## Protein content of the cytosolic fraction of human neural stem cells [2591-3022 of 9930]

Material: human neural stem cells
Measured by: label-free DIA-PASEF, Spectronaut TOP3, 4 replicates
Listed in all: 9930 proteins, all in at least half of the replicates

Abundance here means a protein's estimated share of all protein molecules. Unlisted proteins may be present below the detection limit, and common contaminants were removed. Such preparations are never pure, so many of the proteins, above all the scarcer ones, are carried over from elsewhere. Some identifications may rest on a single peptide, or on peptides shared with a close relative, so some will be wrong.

2591. PIAS4, E3 SUMO-protein ligase PIAS4 [74 ppm]
2592. PLXNB2, Plexin-B2 [74 ppm]
2593. TBC1D13, TBC1 domain family member 13 [74 ppm]
2594. PNISR, Arginine/serine-rich protein PNISR [74 ppm]
2595. CHERP, Calcium homeostasis endoplasmic reticulum protein [74 ppm]
2596. RPIA, Ribose-5-phosphate isomerase [74 ppm]
2597. SMARCE1, SWI/SNF-related matrix-associated actin-dependent regulator of chromatin subfamily E member 1 [73 ppm]
2598. ARL1, ADP-ribosylation factor-like protein 1 [73 ppm]
2599. POLA2, DNA polymerase alpha subunit B [73 ppm]
2600. NDUFB1, NADH dehydrogenase [ubiquinone] 1 beta subcomplex subunit 1 [73 ppm]
2601. COL6A1, Collagen alpha-1(VI) chain [73 ppm]
2602. COG5, Conserved oligomeric Golgi complex subunit 5 [73 ppm]
2603. SKIC2, Superkiller complex protein 2 [73 ppm]
2604. SNRPE, Small nuclear ribonucleoprotein E [73 ppm]
2605. HTT, Huntingtin [73 ppm]
2606. MT-ATP8, ATP synthase F(0) complex subunit 8 [73 ppm]
2607. EARS2, Nondiscriminating glutamyl-tRNA synthetase EARS2, mitochondrial [73 ppm]
2608. HAUS4, HAUS augmin-like complex subunit 4 [73 ppm]
2609. SPAG9, C-Jun-amino-terminal kinase-interacting protein 4 [73 ppm]
2610. PFDN1, Prefoldin subunit 1 [73 ppm]
2611. TMEM30A, Cell cycle control protein 50A [73 ppm]
2612. CDK6, Cyclin-dependent kinase 6 [73 ppm]
2613. MAP2K4, Dual specificity mitogen-activated protein kinase kinase 4 [73 ppm]
2614. PTPN13, Tyrosine-protein phosphatase non-receptor type 13 [73 ppm]
2615. FUT8, Alpha-(1,6)-fucosyltransferase [73 ppm]
2616. STXBP3, Syntaxin-binding protein 3 [73 ppm]
2617. POLR2F, DNA-directed RNA polymerases I, II, and III subunit RPABC2 [73 ppm]
2618. TOR1AIP1, Torsin-1A-interacting protein 1 [73 ppm]
2619. YIPF4, Protein YIPF4 [73 ppm]
2620. TSNAX, Translin-associated protein X [73 ppm]
2621. TTC5, Tetratricopeptide repeat protein 5 [73 ppm]
2622. IQCB1, IQ calmodulin-binding motif-containing protein 1 [73 ppm]
2623. NPC1, NPC intracellular cholesterol transporter 1 [73 ppm]
2624. WDR43, WD repeat-containing protein 43 [73 ppm]
2625. UBE4B, Ubiquitin conjugation factor E4 B [72 ppm]
2626. PRKAA1, 5'-AMP-activated protein kinase catalytic subunit alpha-1 [72 ppm]
2627. MEAK7, MTOR-associated protein MEAK7 [72 ppm]
2628. TMEM205, Transmembrane protein 205 [72 ppm]
2629. SMARCC2, SWI/SNF complex subunit SMARCC2 [72 ppm]
2630. EBP, 3-beta-hydroxysteroid-Delta(8),Delta(7)-isomerase [72 ppm]
2631. PPIG, Peptidyl-prolyl cis-trans isomerase G [72 ppm]
2632. MORF4L2, Mortality factor 4-like protein 2 [72 ppm]
2633. PSRC1, Proline/serine-rich coiled-coil protein 1 [72 ppm]
2634. PEF1, Peflin [72 ppm]
2635. LSM1, U6 snRNA-associated Sm-like protein LSm1 [72 ppm]
2636. CD151, CD151 antigen [72 ppm]
2637. NBAS, NBAS subunit of NRZ tethering complex [72 ppm]
2638. SNX27, Sorting nexin-27 [72 ppm]
2639. WDR26, WD repeat-containing protein 26 [72 ppm]
2640. JUP, Junction plakoglobin [72 ppm]
2641. ASB15, Ankyrin repeat and SOCS box protein 15 [72 ppm]
2642. PIGT, GPI-anchor transamidase component PIGT [72 ppm]
2643. EYA3, Protein phosphatase EYA3 [72 ppm]
2644. COL4A2, Collagen alpha-2(IV) chain [72 ppm]
2645. ENSA, Alpha-endosulfine [72 ppm]
2646. DAG1, Dystroglycan 1 [72 ppm]
2647. NAGK, N-acetyl-D-glucosamine kinase [72 ppm]
2648. MRI1, Methylthioribose-1-phosphate isomerase [72 ppm]
2649. EMC1, ER membrane protein complex subunit 1 [72 ppm]
2650. AGO1, Protein argonaute-1 [72 ppm]
2651. SWAP70, Switch-associated protein 70 [72 ppm]
2652. PAAF1, Proteasomal ATPase-associated factor 1 [72 ppm]
2653. TTI1, TELO2-interacting protein 1 homolog [71 ppm]
2654. TXNDC17, Thioredoxin domain-containing protein 17 [71 ppm]
2655. MKLN1, Muskelin [71 ppm]
2656. WTAP, Pre-mRNA-splicing regulator WTAP [71 ppm]
2657. LACTB2, Endoribonuclease LACTB2 [71 ppm]
2658. ORC6, Origin recognition complex subunit 6 [71 ppm]
2659. APOE, Apolipoprotein E [71 ppm]
2660. THAP4, Peroxynitrite isomerase THAP4 [71 ppm]
2661. AGO2, Protein argonaute-2 [71 ppm]
2662. ABCB7, Iron-sulfur clusters transporter ABCB7, mitochondrial [71 ppm]
2663. BUB1B, Mitotic checkpoint serine/threonine-protein kinase BUB1 beta [71 ppm]
2664. GALNT7, N-acetylgalactosaminyltransferase 7 [71 ppm]
2665. MRPL27, Large ribosomal subunit protein bL27m [71 ppm]
2666. TTC28, Tetratricopeptide repeat protein 28 [71 ppm]
2667. TRMT1L, tRNA (guanine(27)-N(2))-dimethyltransferase [71 ppm]
2668. NUDCD3, NudC domain-containing protein 3 [71 ppm]
2669. TOMM6, Mitochondrial import receptor subunit TOM6 homolog [71 ppm]
2670. TTK, Dual specificity protein kinase TTK [71 ppm]
2671. PPWD1, Peptidylprolyl isomerase domain and WD repeat-containing protein 1 [71 ppm]
2672. RAB4A, Ras-related protein Rab-4A [71 ppm]
2673. SEC24D, Protein transport protein Sec24D [71 ppm]
2674. PPM1B, Protein phosphatase 1B [71 ppm]
2675. DNM1L, Dynamin-1-like protein [71 ppm]
2676. WDR54, WD repeat-containing protein 54 [70 ppm]
2677. FLYWCH2, FLYWCH family member 2 [70 ppm]
2678. ATP2A1, Sarcoplasmic/endoplasmic reticulum calcium ATPase 1 [70 ppm]
2679. VMA21, Vacuolar ATPase assembly integral membrane protein VMA21 [70 ppm]
2680. CLPB, Mitochondrial disaggregase [70 ppm]
2681. MRPL35, Large ribosomal subunit protein bL35m [70 ppm]
2682. TMX3, Protein disulfide-isomerase TMX3 [70 ppm]
2683. RHOT2, Mitochondrial Rho GTPase 2 [70 ppm]
2684. RRS1, Ribosome biogenesis regulatory protein homolog [70 ppm]
2685. POLR1C, DNA-directed RNA polymerases I and III subunit RPAC1 [70 ppm]
2686. BRD7, Bromodomain-containing protein 7 [70 ppm]
2687. PRPF39, Pre-mRNA-processing factor 39 [70 ppm]
2688. ETHE1, Persulfide dioxygenase ETHE1, mitochondrial [70 ppm]
2689. ATP11B, Phospholipid-transporting ATPase IF [70 ppm]
2690. ABRAXAS2, BRISC complex subunit Abraxas 2 [70 ppm]
2691. UCK2, Uridine-cytidine kinase 2 [70 ppm]
2692. STX5, Syntaxin-5 [70 ppm]
2693. FYCO1, FYVE and coiled-coil domain-containing protein 1 [70 ppm]
2694. POLR1A, DNA-directed RNA polymerase I subunit RPA1 [70 ppm]
2695. KIAA0586, Protein TALPID3 [70 ppm]
2696. PHF5A, PHD finger-like domain-containing protein 5A [70 ppm]
2697. NDUFS8, NADH dehydrogenase [ubiquinone] iron-sulfur protein 8, mitochondrial [70 ppm]
2698. ABI1, Abl interactor 1 [70 ppm]
2699. PPP1R18, Phostensin [70 ppm]
2700. SLC39A10, Zinc transporter ZIP10 [70 ppm]
2701. ELOVL5, Very long chain fatty acid elongase 5 [70 ppm]
2702. PIP4K2B, Phosphatidylinositol 5-phosphate 4-kinase type-2 beta [69 ppm]
2703. CIAO2B, Cytosolic iron-sulfur assembly component 2B [69 ppm]
2704. C9orf78, Splicing factor C9orf78 [69 ppm]
2705. GSTM3, Glutathione S-transferase Mu 3 [69 ppm]
2706. ARHGAP17, Rho GTPase-activating protein 17 [69 ppm]
2707. MVK, Mevalonate kinase [69 ppm]
2708. SPTBN2, Spectrin beta chain, non-erythrocytic 2 [69 ppm]
2709. UBAP2, Ubiquitin-associated protein 2 [69 ppm]
2710. CNTN4, Contactin-4 [69 ppm]
2711. CARHSP1, Calcium-regulated heat-stable protein 1 [69 ppm]
2712. TUBB4A, Tubulin beta-4A chain [69 ppm]
2713. WIZ, Protein Wiz [69 ppm]
2714. MFSD11, UNC93-like protein MFSD11 [69 ppm]
2715. LGALSL, Galectin-related protein [69 ppm]
2716. CD2AP, CD2-associated protein [69 ppm]
2717. RXRB, Retinoic acid receptor RXR-beta [69 ppm]
2718. PGRMC2, Membrane-associated progesterone receptor component 2 [69 ppm]
2719. ROCK1, Rho-associated protein kinase 1 [69 ppm]
2720. SYNRG, Synergin gamma [69 ppm]
2721. GNAI1, Guanine nucleotide-binding protein G(i) subunit alpha-1 [69 ppm]
2722. ACTR10, Actin-related protein 10 [69 ppm]
2723. C2CD5, C2 domain-containing protein 5 [69 ppm]
2724. CHCHD1, Small ribosomal subunit protein mS37 [69 ppm]
2725. DDX27, Probable ATP-dependent RNA helicase DDX27 [69 ppm]
2726. PDXDC1, Pyridoxal-dependent decarboxylase domain-containing protein 1 [69 ppm]
2727. IKBIP, Inhibitor of nuclear factor kappa-B kinase-interacting protein [69 ppm]
2728. JAG1, Protein jagged-1 [69 ppm]
2729. ERAL1, GTPase Era, mitochondrial [69 ppm]
2730. EIF2B2, Translation initiation factor eIF2B subunit beta [69 ppm]
2731. UBE2E3, Ubiquitin-conjugating enzyme E2 E3 [69 ppm]
2732. HS2ST1, Heparan sulfate 2-O-sulfotransferase 1 [69 ppm]
2733. AKT3, RAC-gamma serine/threonine-protein kinase [69 ppm]
2734. BCAM, Basal cell adhesion molecule [69 ppm]
2735. PMVK, Phosphomevalonate kinase [69 ppm]
2736. GNPDA2, Glucosamine-6-phosphate deaminase 2 [69 ppm]
2737. ERGIC1, Endoplasmic reticulum-Golgi intermediate compartment protein 1 [69 ppm]
2738. RPL37, Large ribosomal subunit protein eL37 [69 ppm]
2739. RPS26, Small ribosomal subunit protein eS26 [68 ppm]
2740. FAM3C, Protein FAM3C [68 ppm]
2741. TRIM25, E3 ubiquitin/ISG15 ligase TRIM25 [68 ppm]
2742. UPF3B, Regulator of nonsense transcripts 3B [68 ppm]
2743. NDUFA3, NADH dehydrogenase [ubiquinone] 1 alpha subcomplex subunit 3 [68 ppm]
2744. EIF1AX, Eukaryotic translation initiation factor 1A, X-chromosomal [68 ppm]
2745. WASHC4, WASH complex subunit 4 [68 ppm]
2746. RUSC1, AP-4 complex accessory subunit RUSC1 [68 ppm]
2747. VCAN, Versican core protein [68 ppm]
2748. TOM1, Target of Myb1 membrane trafficking protein [68 ppm]
2749. HMOX2, Heme oxygenase 2 [68 ppm]
2750. ITSN1, Intersectin-1 [68 ppm]
2751. SLC35B2, Adenosine 3'-phospho 5'-phosphosulfate transporter 1 [68 ppm]
2752. NDC1, Nucleoporin NDC1 [68 ppm]
2753. NDUFB5, NADH dehydrogenase [ubiquinone] 1 beta subcomplex subunit 5, mitochondrial [68 ppm]
2754. TPBG, Trophoblast glycoprotein [68 ppm]
2755. TDP1, Tyrosyl-DNA phosphodiesterase 1 [68 ppm]
2756. CERT1, Ceramide transfer protein [68 ppm]
2757. THOC5, THO complex subunit 5 [68 ppm]
2758. PLCB3, 1-phosphatidylinositol 4,5-bisphosphate phosphodiesterase beta-3 [68 ppm]
2759. RIOK1, Serine/threonine-protein kinase RIO1 [68 ppm]
2760. CCDC88A, Girdin [68 ppm]
2761. PYCR3, Pyrroline-5-carboxylate reductase 3 [68 ppm]
2762. CEPT1, Choline/ethanolaminephosphotransferase 1 [68 ppm]
2763. HIF1AN, Hypoxia-inducible factor 1-alpha inhibitor [68 ppm]
2764. DCUN1D1, DCN1-like protein 1 [68 ppm]
2765. DDX52, Probable ATP-dependent RNA helicase DDX52 [68 ppm]
2766. NT5C, 5'(3')-deoxyribonucleotidase, cytosolic type [67 ppm]
2767. ELL, RNA polymerase II elongation factor ELL [67 ppm]
2768. COMMD3, COMM domain-containing protein 3 [67 ppm]
2769. RAB13, Ras-related protein Rab-13 [67 ppm]
2770. SALL4, Sal-like protein 4 [67 ppm]
2771. SARM1, NAD(+) hydrolase SARM1 [67 ppm]
2772. DHX40, Probable ATP-dependent RNA helicase DHX40 [67 ppm]
2773. TRMT5, tRNA (guanine(37)-N(1))-methyltransferase [67 ppm]
2774. DYNLT3, Dynein light chain Tctex-type 3 [67 ppm]
2775. RTTN, Rotatin [67 ppm]
2776. RAB8A, Ras-related protein Rab-8A [67 ppm]
2777. CFAP20, Cilia- and flagella-associated protein 20 [67 ppm]
2778. APOA5, Apolipoprotein A-V [67 ppm]
2779. LIMA1, LIM domain and actin-binding protein 1 [67 ppm]
2780. DNM3, Dynamin-3 [67 ppm]
2781. ATP6V0A1, V-type proton ATPase 116 kDa subunit a 1 [67 ppm]
2782. NACC1, Nucleus accumbens-associated protein 1 [67 ppm]
2783. MRAS, Ras-related protein M-Ras [67 ppm]
2784. POLR2K, DNA-directed RNA polymerases I, II, and III subunit RPABC4 [67 ppm]
2785. MRPS18C, Small ribosomal subunit protein bS18m [67 ppm]
2786. NDUFAB1, Acyl carrier protein, mitochondrial [67 ppm]
2787. POLA1, DNA polymerase alpha catalytic subunit [67 ppm]
2788. NUP210, Nuclear pore membrane glycoprotein 210 [67 ppm]
2789. IL1RAP, Interleukin-1 receptor accessory protein [67 ppm]
2790. MFF, Mitochondrial fission factor [67 ppm]
2791. GM2A, Ganglioside GM2 activator [67 ppm]
2792. INTS11, Integrator complex subunit 11 [67 ppm]
2793. MGME1, Mitochondrial genome maintenance exonuclease 1 [67 ppm]
2794. PALS1, Protein PALS1 [67 ppm]
2795. MSTO1, Protein misato homolog 1 [67 ppm]
2796. TTYH1, Protein tweety homolog 1 [67 ppm]
2797. PARN, Poly(A)-specific ribonuclease PARN [67 ppm]
2798. ARRB2, Beta-arrestin-2 [67 ppm]
2799. POLR3A, DNA-directed RNA polymerase III subunit RPC1 [67 ppm]
2800. ARFGEF1, Brefeldin A-inhibited guanine nucleotide-exchange protein 1 [66 ppm]
2801. ELMO2, Engulfment and cell motility protein 2 [66 ppm]
2802. ACP2, Lysosomal acid phosphatase [66 ppm]
2803. PM20D2, Xaa-Arg dipeptidase [66 ppm]
2804. DHX37, Probable ATP-dependent RNA helicase DHX37 [66 ppm]
2805. MED14, Mediator of RNA polymerase II transcription subunit 14 [66 ppm]
2806. MDP1, Magnesium-dependent phosphatase 1 [66 ppm]
2807. MRPS25, Small ribosomal subunit protein mS25 [66 ppm]
2808. CSNK1A1, Casein kinase I isoform alpha [66 ppm]
2809. BRAP, BRCA1-associated protein [66 ppm]
2810. GTF2B, Transcription initiation factor IIB [66 ppm]
2811. H3-3A, Histone H3.3 [66 ppm]
2812. UBE2A, Ubiquitin-conjugating enzyme E2 A [66 ppm]
2813. NDUFA11, NADH dehydrogenase [ubiquinone] 1 alpha subcomplex subunit 11 [66 ppm]
2814. CCDC97, Coiled-coil domain-containing protein 97 [66 ppm]
2815. LTN1, E3 ubiquitin-protein ligase listerin [66 ppm]
2816. SPART, Spartin [66 ppm]
2817. VASP, Vasodilator-stimulated phosphoprotein [66 ppm]
2818. TTC19, Tetratricopeptide repeat protein 19, mitochondrial [66 ppm]
2819. UBR1, E3 ubiquitin-protein ligase UBR1 [66 ppm]
2820. L2HGDH, L-2-hydroxyglutarate dehydrogenase, mitochondrial [66 ppm]
2821. GOLPH3, Golgi phosphoprotein 3 [66 ppm]
2822. PDK3, [Pyruvate dehydrogenase (acetyl-transferring)] kinase isozyme 3, mitochondrial [66 ppm]
2823. PIGBOS1, Protein PIGBOS1 [66 ppm]
2824. XPNPEP3, Xaa-Pro aminopeptidase 3 [66 ppm]
2825. PNN, Pinin [66 ppm]
2826. NUDCD2, NudC domain-containing protein 2 [66 ppm]
2827. LDLR, Low-density lipoprotein receptor [66 ppm]
2828. PCID2, PCI domain-containing protein 2 [66 ppm]
2829. EIPR1, EARP and GARP complex-interacting protein 1 [65 ppm]
2830. ATP2C1, Calcium-transporting ATPase type 2C member 1 [65 ppm]
2831. ATP13A1, Endoplasmic reticulum transmembrane helix translocase [65 ppm]
2832. ARG2, Arginase-2, mitochondrial [65 ppm]
2833. BCR, Breakpoint cluster region protein [65 ppm]
2834. WDR6, tRNA (34-2'-O)-methyltransferase regulator WDR6 [65 ppm]
2835. TLE5, TLE family member 5 [65 ppm]
2836. SEC16A, Protein transport protein Sec16A [65 ppm]
2837. SETD3, Actin-histidine N-methyltransferase [65 ppm]
2838. ZC3H7B, Zinc finger CCCH domain-containing protein 7B [65 ppm]
2839. H6PD, GDH/6PGL endoplasmic bifunctional protein [65 ppm]
2840. RPS6KA3, Ribosomal protein S6 kinase alpha-3 [65 ppm]
2841. WBP4, WW domain-binding protein 4 [65 ppm]
2842. UQCR10, Cytochrome b-c1 complex subunit 9 [65 ppm]
2843. ARL8B, ADP-ribosylation factor-like protein 8B [65 ppm]
2844. VPS33B, Vacuolar protein sorting-associated protein 33B [65 ppm]
2845. GLS, Glutaminase kidney isoform, mitochondrial [65 ppm]
2846. SCAF8, SR-related and CTD-associated factor 8 [65 ppm]
2847. DDX24, ATP-dependent RNA helicase DDX24 [65 ppm]
2848. DOCK1, Dedicator of cytokinesis protein 1 [65 ppm]
2849. NDUFC2, NADH dehydrogenase [ubiquinone] 1 subunit C2 [65 ppm]
2850. DUSP12, Dual specificity protein phosphatase 12 [65 ppm]
2851. TIMM50, Mitochondrial import inner membrane translocase subunit TIM50 [65 ppm]
2852. GSPT2, Eukaryotic peptide chain release factor GTP-binding subunit ERF3B [65 ppm]
2853. TBC1D2B, TBC1 domain family member 2B [65 ppm]
2854. PQBP1, Polyglutamine-binding protein 1 [65 ppm]
2855. STK24, Serine/threonine-protein kinase 24 [65 ppm]
2856. UBE2L6, Ubiquitin/ISG15-conjugating enzyme E2 L6 [65 ppm]
2857. VPS4B, Vacuolar protein sorting-associated protein 4B [64 ppm]
2858. WFS1, Wolframin [64 ppm]
2859. LTV1, Protein LTV1 homolog [64 ppm]
2860. ZNF768, Zinc finger protein 768 [64 ppm]
2861. UTP18, U3 small nucleolar RNA-associated protein 18 homolog [64 ppm]
2862. MRPL41, Large ribosomal subunit protein mL41 [64 ppm]
2863. TK1, Thymidine kinase, cytosolic [64 ppm]
2864. PATL1, Protein PAT1 homolog 1 [64 ppm]
2865. MYL9, Myosin regulatory light polypeptide 9 [64 ppm]
2866. AFG2A, ATPase family gene 2 protein homolog A [64 ppm]
2867. NEDD1, Protein NEDD1 [64 ppm]
2868. CD81, CD81 antigen [64 ppm]
2869. MT-CO1, Cytochrome c oxidase subunit 1 [64 ppm]
2870. PET100, Protein PET100 homolog, mitochondrial [64 ppm]
2871. UTRN, Utrophin [64 ppm]
2872. RIF1, Telomere-associated protein RIF1 [64 ppm]
2873. CASP7, Caspase-7 [64 ppm]
2874. CDC37L1, Hsp90 co-chaperone Cdc37-like 1 [64 ppm]
2875. LARP4B, La-related protein 4B [64 ppm]
2876. POLR1G, DNA-directed RNA polymerase I subunit RPA34 [64 ppm]
2877. RBBP5, Retinoblastoma-binding protein 5 [64 ppm]
2878. LAMTOR2, Ragulator complex protein LAMTOR2 [64 ppm]
2879. BNIP1, Vesicle transport protein SEC20 [64 ppm]
2880. MYT1, Myelin transcription factor 1 [64 ppm]
2881. CDC42BPA, Serine/threonine-protein kinase MRCK alpha [64 ppm]
2882. ATXN2, Ataxin-2 [64 ppm]
2883. MRPL3, Large ribosomal subunit protein uL3m [64 ppm]
2884. MCAM, Cell surface glycoprotein MUC18 [64 ppm]
2885. UBE2H, Ubiquitin-conjugating enzyme E2 H [64 ppm]
2886. ZNF521, Zinc finger protein 521 [64 ppm]
2887. BMS1, Ribosome biogenesis protein BMS1 homolog [64 ppm]
2888. FER, Tyrosine-protein kinase Fer [64 ppm]
2889. COMMD9, COMM domain-containing protein 9 [63 ppm]
2890. RBM22, Pre-mRNA-splicing factor RBM22 [63 ppm]
2891. NAPRT, Nicotinate phosphoribosyltransferase [63 ppm]
2892. VANGL2, Vang-like protein 2 [63 ppm]
2893. ATM, Serine-protein kinase ATM [63 ppm]
2894. MCCC1, Methylcrotonoyl-CoA carboxylase subunit alpha, mitochondrial [63 ppm]
2895. LMF2, Lipase maturation factor 2 [63 ppm]
2896. CFAP298, Cilia- and flagella-associated protein 298 [63 ppm]
2897. SRGAP2, SLIT-ROBO Rho GTPase-activating protein 2 [63 ppm]
2898. ARHGEF17, Rho guanine nucleotide exchange factor 17 [63 ppm]
2899. NUFIP2, FMR1-interacting protein NUFIP2 [63 ppm]
2900. SEPTIN10, Septin-10 [63 ppm]
2901. NUP153, Nuclear pore complex protein Nup153 [63 ppm]
2902. ARID4B, AT-rich interactive domain-containing protein 4B [63 ppm]
2903. PTPRA, Receptor-type tyrosine-protein phosphatase alpha [63 ppm]
2904. ATP6AP1, V-type proton ATPase subunit S1 [63 ppm]
2905. WNK1, Serine/threonine-protein kinase WNK1 [63 ppm]
2906. HINT2, Adenosine 5'-monophosphoramidase HINT2 [63 ppm]
2907. WASF1, Actin-binding protein WASF1 [63 ppm]
2908. TCF12, Transcription factor 12 [63 ppm]
2909. FREM2, FRAS1-related extracellular matrix protein 2 [63 ppm]
2910. DBR1, Lariat debranching enzyme [63 ppm]
2911. RAB3D, Ras-related protein Rab-3D [63 ppm]
2912. USP22, Ubiquitin carboxyl-terminal hydrolase 22 [63 ppm]
2913. PDCL3, Phosducin-like protein 3 [63 ppm]
2914. GMEB1, Glucocorticoid modulatory element-binding protein 1 [63 ppm]
2915. METAP1, Methionine aminopeptidase 1 [63 ppm]
2916. RHBDD2, Rhomboid domain-containing protein 2 [63 ppm]
2917. IFT27, Intraflagellar transport protein 27 homolog [63 ppm]
2918. GNPAT, Dihydroxyacetone phosphate acyltransferase [63 ppm]
2919. PBDC1, Protein PBDC1 [63 ppm]
2920. PPP2R5C, Serine/threonine-protein phosphatase 2A 56 kDa regulatory subunit gamma isoform [63 ppm]
2921. NMD3, 60S ribosomal export protein NMD3 [62 ppm]
2922. TUT4, Terminal uridylyltransferase 4 [62 ppm]
2923. MRPL14, Large ribosomal subunit protein uL14m [62 ppm]
2924. CD82, CD82 antigen [62 ppm]
2925. NDUFB8, NADH dehydrogenase [ubiquinone] 1 beta subcomplex subunit 8, mitochondrial [62 ppm]
2926. DRG2, Developmentally-regulated GTP-binding protein 2 [62 ppm]
2927. FGD4, FYVE, RhoGEF and PH domain-containing protein 4 [62 ppm]
2928. C8orf82, UPF0598 protein C8orf82 [62 ppm]
2929. GNB1L, Guanine nucleotide-binding protein subunit beta-like protein 1 [62 ppm]
2930. SCAF4, SR-related and CTD-associated factor 4 [62 ppm]
2931. SEC23B, Protein transport protein Sec23B [62 ppm]
2932. DEK, Protein DEK [62 ppm]
2933. NIT1, Deaminated glutathione amidase [62 ppm]
2934. RIOX1, Ribosomal oxygenase 1 [62 ppm]
2935. SSR1, Translocon-associated protein subunit alpha [62 ppm]
2936. CSNK1G3, Casein kinase I isoform gamma-3 [62 ppm]
2937. CDK13, Cyclin-dependent kinase 13 [62 ppm]
2938. COQ9, Ubiquinone biosynthesis protein COQ9, mitochondrial [62 ppm]
2939. TIAL1, Nucleolysin TIAR [62 ppm]
2940. PLA2G4A, Cytosolic phospholipase A2 [62 ppm]
2941. PIGK, GPI-anchor transamidase [62 ppm]
2942. PTTG1IP, Pituitary tumor-transforming gene 1 protein-interacting protein [62 ppm]
2943. POLR3C, DNA-directed RNA polymerase III subunit RPC3 [62 ppm]
2944. PIH1D1, PIH1 domain-containing protein 1 [62 ppm]
2945. AGAP3, Arf-GAP with GTPase, ANK repeat and PH domain-containing protein 3 [62 ppm]
2946. NUP35, Nucleoporin NUP35 [62 ppm]
2947. SOX2, Transcription factor SOX-2 [62 ppm]
2948. GPAA1, GPI-anchor transamidase component GPAA1 [62 ppm]
2949. WASHC5, WASH complex subunit 5 [62 ppm]
2950. FSTL1, Follistatin-related protein 1 [62 ppm]
2951. DDHD2, Triacylglycerol hydrolase DDHD2 [62 ppm]
2952. GNE, Bifunctional UDP-N-acetylglucosamine 2-epimerase/N-acetylmannosamine kinase [62 ppm]
2953. SHPK, Sedoheptulokinase [61 ppm]
2954. CETN2, Centrin-2 [61 ppm]
2955. APP, Amyloid-beta precursor protein [61 ppm]
2956. SLC35A4, SLC35A4 upstream open reading frame protein [61 ppm]
2957. CEP290, Centrosomal protein of 290 kDa [61 ppm]
2958. MAP2K1, Dual specificity mitogen-activated protein kinase kinase 1 [61 ppm]
2959. ADAR, Double-stranded RNA-specific adenosine deaminase [61 ppm]
2960. CEMIP2, Cell surface hyaluronidase CEMIP2 [61 ppm]
2961. DNPEP, Aspartyl aminopeptidase [61 ppm]
2962. TPD52, Tumor protein D52 [61 ppm]
2963. MRPS35, Small ribosomal subunit protein mS35 [61 ppm]
2964. GOLGB1, Golgin subfamily B member 1 [61 ppm]
2965. ENO3, Beta-enolase [61 ppm]
2966. MRM3, rRNA methyltransferase 3, mitochondrial [61 ppm]
2967. EFHD2, EF-hand domain-containing protein D2 [61 ppm]
2968. POGLUT3, Protein O-glucosyltransferase 3 [61 ppm]
2969. KIF3A, Kinesin-like protein KIF3A [61 ppm]
2970. PIK3R4, Phosphoinositide 3-kinase regulatory subunit 4 [61 ppm]
2971. OGFR, Opioid growth factor receptor [61 ppm]
2972. SLC25A29, Mitochondrial basic amino acids transporter [61 ppm]
2973. NOC4L, Nucleolar complex protein 4 homolog [61 ppm]
2974. TRUB1, Pseudouridylate synthase TRUB1 [61 ppm]
2975. GLCCI1, Glucocorticoid-induced transcript 1 protein [61 ppm]
2976. BUD13, BUD13 homolog [61 ppm]
2977. PPT2, Lysosomal thioesterase PPT2 [61 ppm]
2978. CYP2J2, Cytochrome P450 2J2 [61 ppm]
2979. AP4M1, AP-4 complex subunit mu-1 [61 ppm]
2980. N4BP3, NEDD4-binding protein 3 [61 ppm]
2981. DHX38, Pre-mRNA-splicing factor ATP-dependent RNA helicase PRP16 [61 ppm]
2982. PARD3, Partitioning defective 3 homolog [60 ppm]
2983. UNC13B, Protein unc-13 homolog B [60 ppm]
2984. PPP2R1B, Serine/threonine-protein phosphatase 2A 65 kDa regulatory subunit A beta isoform [60 ppm]
2985. TBPL1, TATA box-binding protein-like 1 [60 ppm]
2986. COG2, Conserved oligomeric Golgi complex subunit 2 [60 ppm]
2987. PPIF, Peptidyl-prolyl cis-trans isomerase F, mitochondrial [60 ppm]
2988. CENPH, Centromere protein H [60 ppm]
2989. NUDT3, Diphosphoinositol polyphosphate phosphohydrolase 1 [60 ppm]
2990. NDUFS5, NADH dehydrogenase [ubiquinone] iron-sulfur protein 5 [60 ppm]
2991. RAB35, Ras-related protein Rab-35 [60 ppm]
2992. COX20, Cytochrome c oxidase assembly protein COX20, mitochondrial [60 ppm]
2993. BIN1, Myc box-dependent-interacting protein 1 [60 ppm]
2994. NFU1, NFU1 iron-sulfur cluster scaffold homolog, mitochondrial [60 ppm]
2995. GEMIN4, Gem-associated protein 4 [60 ppm]
2996. STX8, Syntaxin-8 [60 ppm]
2997. SCYL1, N-terminal kinase-like protein [60 ppm]
2998. ZFPL1, Zinc finger protein-like 1 [60 ppm]
2999. TOP2A, DNA topoisomerase 2-alpha [60 ppm]
3000. PRKAB1, 5'-AMP-activated protein kinase subunit beta-1 [60 ppm]
3001. PLK4, Serine/threonine-protein kinase PLK4 [60 ppm]
3002. SCLY, Selenocysteine lyase [60 ppm]
3003. PUM1, Pumilio homolog 1 [60 ppm]
3004. SMAD2, Mothers against decapentaplegic homolog 2 [60 ppm]
3005. HLCS, Biotin--protein ligase [60 ppm]
3006. CANT1, Soluble calcium-activated nucleotidase 1 [60 ppm]
3007. RNGTT, mRNA-capping enzyme [60 ppm]
3008. RAD21, Double-strand-break repair protein rad21 homolog [60 ppm]
3009. PUM3, Pumilio homolog 3 [60 ppm]
3010. ELAVL3, ELAV-like protein 3 [60 ppm]
3011. MYO9B, Unconventional myosin-IXb [60 ppm]
3012. PIK3C2A, Phosphatidylinositol 4-phosphate 3-kinase C2 domain-containing subunit alpha [59 ppm]
3013. DVL2, Segment polarity protein dishevelled homolog DVL-2 [59 ppm]
3014. PSMB7, Proteasome subunit beta type-7 [59 ppm]
3015. ACYP1, Acylphosphatase-1 [59 ppm]
3016. MTA1, Metastasis-associated protein MTA1 [59 ppm]
3017. LARP4, La-related protein 4 [59 ppm]
3018. TOLLIP, Toll-interacting protein [59 ppm]
3019. DHODH, Dihydroorotate dehydrogenase (quinone), mitochondrial [59 ppm]
3020. NUP43, Nucleoporin Nup43 [59 ppm]
3021. RB1, Retinoblastoma-associated protein [59 ppm]
3022. INPPL1, Phosphatidylinositol 3,4,5-trisphosphate 5-phosphatase 2 [59 ppm]